Effect of buthionine sulfoximine on PSTK-knockout human HT-1080 cells

HT-1080 fibrosarcoma cells lacking PSTK cannot make selenoproteins. Here they were treated with buthionine sulfoximine, which blocks glutamate-cysteine ligase and so depletes glutathione, or left untreated. All cells received liproxstatin-1, which traps lipid radicals and prevents ferroptosis.

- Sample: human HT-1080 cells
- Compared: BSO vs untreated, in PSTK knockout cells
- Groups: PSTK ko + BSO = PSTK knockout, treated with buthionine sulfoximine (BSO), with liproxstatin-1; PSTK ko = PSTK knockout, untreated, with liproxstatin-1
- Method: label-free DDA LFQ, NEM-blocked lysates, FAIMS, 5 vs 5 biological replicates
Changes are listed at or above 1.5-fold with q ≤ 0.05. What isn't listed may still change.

Of 4237 proteins compared, 22 were higher and 15 lower in “PSTK ko + BSO” than in “PSTK ko”.

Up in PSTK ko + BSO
- AMOTL2, Angiomotin-like protein 2: 9.8x
- HMOX1, Heme oxygenase 1: 8x
- HSPA1A/HSPA1B, Heat shock 70 kDa protein 1A: 6.6x
- HMMR, Hyaluronan mediated motility receptor: 6.2x
- TPM4, Tropomyosin alpha-4 chain: 5.5x
- CCND1, G1/S-specific cyclin-D1: 4x
- TPM3, Tropomyosin 3: 3.8x
- RND3, Rho-related GTP-binding protein RhoE: 3.5x
- SESN2, Sestrin-2: 3x
- FTH1, Ferritin heavy chain: 2.8x
- IFRD1, Interferon-related developmental regulator 1: 2.7x
- BAG3, BAG family molecular chaperone regulator 3: 2.1x
- PLAT, Tissue-type plasminogen activator: 2x
- NDUFB9, NADH dehydrogenase [ubiquinone] 1 beta subcomplex subunit 9: 2x
- UBE2I, SUMO-conjugating enzyme UBC9: 1.9x
- CTNNB1, Catenin beta-1: 1.8x
- PTOV1, Prostate tumor-overexpressed gene 1 protein: 1.7x
- DNAJB1, DnaJ homolog subfamily B member 1: 1.7x
- MAP1LC3B/MAP1LC3B2/MAP1LC3A, Microtubule-associated protein 1 light chain 3 beta: 1.7x
- CIAO2B, Cytosolic iron-sulfur assembly component 2B: 1.7x
- PFKFB3, 6-phosphofructo-2-kinase/fructose-2,6-bisphosphatase 3: 1.6x
- HSPH1, Heat shock protein 105 kDa: 1.5x

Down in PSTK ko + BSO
- SEMA7A, Semaphorin-7A: 7.4x
- UBE3A, Ubiquitin-protein ligase E3A: 3.3x
- UBR7, Putative E3 ubiquitin-protein ligase UBR7: 3x
- SDC1, Syndecan-1: 2.1x
- GPN1, GPN-loop GTPase 1: 1.9x
- RRM2, Ribonucleoside-diphosphate reductase subunit M2: 1.8x
- IPO4, Importin-4: 1.8x
- HERC4, Probable E3 ubiquitin-protein ligase HERC4: 1.8x
- PROCR, Endothelial protein C receptor: 1.8x
- TCF20, Transcription factor 20: 1.8x
- CLK3, Dual specificity protein kinase CLK3: 1.7x
- UBE3C, Ubiquitin-protein ligase E3C: 1.7x
- CHAF1A, Chromatin assembly factor 1 subunit A: 1.7x
- TXNL1, Thioredoxin-like protein 1: 1.6x
- MOCS2, Molybdopterin synthase catalytic subunit: 1.6x

The rising proteins form a stress response: heme oxygenase 1, the inducible HSP70 (HSPA1A/B) with its co-chaperones BAG3, DNAJB1 and HSPH1, sestrin-2 and ferritin heavy chain. This is consistent with combined selenoprotein and glutathione loss causing oxidative and proteotoxic stress even when ferroptosis is blocked.